Oxylipins in blood plasma of sedentary male F344 rats

This profile comes from plasma of adult male Fischer 344 rats kept as sedentary controls in an eight-week treadmill training study. Five days a week the controls spent time on a treadmill that was not moving. Fatty acid-derived oxylipins were quantified with a targeted mass spectrometry panel.

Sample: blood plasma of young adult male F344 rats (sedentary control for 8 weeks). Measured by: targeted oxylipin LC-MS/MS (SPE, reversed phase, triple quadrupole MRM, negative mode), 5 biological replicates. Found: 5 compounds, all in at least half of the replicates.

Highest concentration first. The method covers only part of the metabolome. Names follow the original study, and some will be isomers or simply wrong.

1. 11,12-EpETrE
2. 12-HETE
3. 9-HETE
4. 13-HODE
5. 9-HODE

Two arachidonic acid products, the cytochrome P450 epoxide 11,12-EpETrE and 12-HETE, lead the list. The linoleic acid hydroxides 13-HODE and 9-HODE are lower. Platelets release 12-HETE during clotting, so sample handling can affect its plasma level.